Nidogen-1 (I79_018113), Cricetulus griseus [G3I3U5]

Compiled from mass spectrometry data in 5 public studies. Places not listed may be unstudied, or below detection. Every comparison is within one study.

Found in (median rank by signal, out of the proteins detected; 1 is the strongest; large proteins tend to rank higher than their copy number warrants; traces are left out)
- CHO-K1GS cells	no. 1100 of 4700 (1 study)
- CHO cells	no. 720 of 1100 (1 study)
- CHO-K1 cells	no. 2900 of 5000 (2 studies, 2800 to 3000)

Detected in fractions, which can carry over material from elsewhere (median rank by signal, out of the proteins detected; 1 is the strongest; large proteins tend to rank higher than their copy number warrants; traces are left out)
- CHO-K1 cells, extracellular vesicles	no. 30 of 280 (1 study)
- CHO cells, culture medium	no. 180 of 1400 (1 study)

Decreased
- CHO DP-12 cells in fed-batch suspension culture, day 8; concentrated feed (hyperosmolality) vs control medium addition, day 8: 2.1× (n=4)
- non-antibody-producing CHO-K1GS cells grown in shake-flask culture; stationary phase (168 h) vs exponential growth phase (96 h): 2.6× (n=4)

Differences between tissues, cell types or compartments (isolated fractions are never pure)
- Cricetulus griseus CHO-K1 cells; small extracellular vesicles vs microvesicles, logarithmic phase: 68× higher (n=2)
- Cricetulus griseus CHO-K1 cells; small extracellular vesicles vs microvesicles, late death phase: 20× higher (n=2)
- Cricetulus griseus CHO-K1 cells; small extracellular vesicles vs soluble host cell protein, late death phase: 4.2× higher (n=2)